# TMEM186 Transmembrane protein 186, Homo sapiens

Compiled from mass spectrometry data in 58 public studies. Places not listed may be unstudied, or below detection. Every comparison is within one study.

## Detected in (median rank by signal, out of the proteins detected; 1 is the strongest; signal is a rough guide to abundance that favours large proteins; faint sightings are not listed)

• left ventricle [rank 3000 of 6700 (2 studies, 2400 to 3500)]
• CD4+ T cells [rank 3200 of 7700 (1 study)]
• myocardium [rank 3100 of 6000 (1 study)]
• interventricular septum [rank 3000 of 5400 (1 study)]
• heart [rank 2700 of 4200 (1 study)]
• KM12 cells [rank 3500 of 6700 (1 study)]
• thoracic aorta [rank 3700 of 6800 (1 study)]
• adrenal gland [rank 3600 of 6300 (1 study)]
• LNCaP cells [rank 4000 of 7700 (2 studies, 3100 to 5000)]
• hepatocytes [rank 3300 of 5100 (1 study)]
• Calu-3 cells [rank 4200 of 7400 (1 study)]
• proximal tubular epithelial cells [rank 4000 of 6400 (1 study)]
• iPSC-derived macrophages [rank 4900 of 9100 (1 study)]
• RKO cells [rank 4400 of 7300 (1 study)]
• Calu-3 cells (Homo sapiens with Severe acute respiratory syndrome coronavirus 2) [rank 4400 of 7400 (1 study)]
• NCI-H660 cells [rank 5100 of 9500 (1 study)]
• Ramos cells [rank 4500 of 6800 (1 study)]
• GP2d cells [rank 4500 of 6700 (1 study)]
• MIA PaCa-2 cells [rank 5100 of 8600 (1 study)]
• skin tumor [rank 4500 of 6500 (1 study)]
• N/TERT-1 keratinocytes [rank 4700 of 6900 (1 study)]
• K562 cells [rank 4900 of 7400 (2 studies)]
• SW1463 cells [rank 5400 of 8600 (1 study)]
• prefrontal cortex [rank 5400 of 8500 (1 study)]
• OV231 cells [rank 5000 of 7200 (1 study)]
• HEK293T cells [rank 5800 of 9600 (3 studies, 5000 to 6200)]
• Caco-2 cells (Homo sapiens with Severe acute respiratory syndrome coronavirus 2) [rank 5100 of 7400 (1 study)]
• trophectoderm-like cells [rank 5600 of 8600 (1 study)]
• prostate cancer cells [rank 6100 of 9600 (1 study)]
• cultured cancer cells [rank 5800 of 8300 (1 study)]
• MCF7 cells [rank 5900 of 8600 (1 study)]
• T-REx-293 cells [rank 6100 of 8900 (1 study)]
• PSN1 cells [rank 6100 of 8900 (1 study)]
• LS180 cells [rank 7500 of 11000 (1 study)]

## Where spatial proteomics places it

• mitochondrion [NCI-H1568 cells, NCI-H1975 cells, NCI-H2009 cells, NCI-H727 cells]

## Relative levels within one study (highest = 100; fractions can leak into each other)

• T47D cells 100, HCC1419 cells 55, MCF7 cells 50, MDA-MB-157 cells 47, down to HCC1143 cells 34
• fractions of MDA-MB-231 cells: motile vesicles 100, blebbisomes 55, large extracellular vesicles 21

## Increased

• human Calu-3 lung adenocarcinoma cells; alpha variant SARS-CoV-2 (7 days) vs not infected: 1.4x (n=3)
• 10-week cortical organoids differentiated from human induced pluripotent stem cells vs human induced pluripotent stem cells (UCLiOO017-A-1 line); cortical organoids (IDMA medium) vs undifferentiated iPSCs: quantified only in IDMA organoid (n=3)
• 10-week cortical organoids differentiated from human induced pluripotent stem cells vs human induced pluripotent stem cells (UCLiOO017-A-1 line); cortical organoids (BrainPhys medium) vs undifferentiated iPSCs: quantified only in BrainPhys organoid (n=3)
• human HEK293 cells; MFN2-FLAG re-expression vs MFN2 knockout: 2x (n=5)
• human HMC3 microglial cells; narciclasine (24 h) vs DMSO: 1.9x (n=3)
• human HMC3 microglial cells; Torin2 (24 h) vs DMSO: 1.9x (n=3)
• proliferative early-passage human IMR90 lung fibroblasts; DMAG-17 (3 days) vs untreated: 2x (n=3)
• human iPSC-derived cells carrying doxycycline-inducible NGN2, cultured feeder-free; day 14 of neuronal induction vs undifferentiated iPSCs: 3.5x (n=3)
• human K029A melanoma cells; chronic BRAF-inhibitor resistant vs parental, both DMSO-treated: 1.5x (n=3)
• human K562 leukemia cells; CDS2 knockout vs control sgRNA: 1.6x (n=4)
• human PaTu-8902 pancreatic cancer cells; 500 nM brequinar (7 days) vs DMSO: 1.4x (n=3)
• human PaTu-8902 pancreatic cancer cells; 5 uM brequinar (7 days) vs DMSO: 1.3x (n=3)
• human SH-SY5Y neuroblastoma cells; differentiation for 10 days vs undifferentiated, wild type: 3.6x (n=3)
• human SW1222 colorectal cancer cells; hypoxia vs normoxia, both at pH 7.4: 1.7x (n=3)

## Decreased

• migrasomes purified from human 786-O renal carcinoma cells; ITM2B knockdown vs control: 1.9x (n=3)
• BRAF-inhibitor-resistant human A375R melanoma cells selected with PLX4032 vs human A375 melanoma cells; BRAF-inhibitor-resistant A375R vs parental A375, both DMSO-treated: quantified only in A375 DMSO (n=4)
• human HCC827 lung adenocarcinoma cells; gefitinib-resistant HCC827/GR vs parental HCC827: 1.7x (n=3)
• human HEK293 cells; MFN2 knockout vs wild type: 2.2x (n=5)
• human MCF7 breast cancer cells; long-term estrogen-deprived (LTED) vs parental, both serum-starved and unstimulated: 2.9x (n=3)
• human MCF7 breast cancer cells; long-term estrogen deprivation vs parental regular medium: 1.5x (n=3)
• human PC3 prostate cancer cells vs human RWPE-1 benign prostate epithelial cells; PC3 prostate cancer cells vs benign RWPE-1 cells, both in MEM: 5.1x (n=3)

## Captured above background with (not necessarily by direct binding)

• streptavidin pull-downs of mitochondrial fractions from human cultured cells expressing TurboID (BF) fusions; NDUFA9 pull-down vs mitochondrial-targeted control, empty vector, DMSO: 4.4x (n=3)
• streptavidin pull-downs of mitochondrial fractions from human cultured cells expressing TurboID (BF) fusions; ATP5A pull-down vs mitochondrial-targeted control, empty vector, DMSO: 2.7x (n=3)
• anti-FLAG pull-downs from human HaCaT keratinocytes expressing FLAG-tagged dengue virus envelope protein; wild-type envelope pull-down vs control pull-down: quantified only in HaCaT WT E (n=3)
• anti-FLAG pull-downs from human HaCaT keratinocytes expressing FLAG-tagged dengue virus envelope protein; E273T envelope pull-down vs control pull-down: quantified only in HaCaT E273T (n=3)
• anti-FLAG pull-downs from human HEK293 cells; FLAG-SFXN4 pull-down vs control pull-down: quantified only in FLAG-SFXN4 (n=3)

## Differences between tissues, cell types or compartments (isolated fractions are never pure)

• extracellular vesicles isolated by density gradient from postmortem brain tissue of individuals with Alzheimer's disease; density fraction 7 (mitochondria-enriched EVs) vs fraction 4 (endo-lysosomal-enriched EVs): 4.3x higher (n=8)
• extracellular vesicles isolated by density gradient from postmortem brain tissue of individuals with Alzheimer's disease; density fraction 8 vs fraction 1: 7x higher (n=5)
• Homo sapiens CD4+ T cells; membrane/organelle fraction vs cytosol, resting cells: 5.6x higher (n=3)
• Homo sapiens; liver sinusoidal endothelial cells vs hepatocytes: 12x lower (n=3)
• extracellular vesicles from human MDA-MB-231 breast cancer cells; MoVes vs small EVs: quantified only in MoVes (n=3)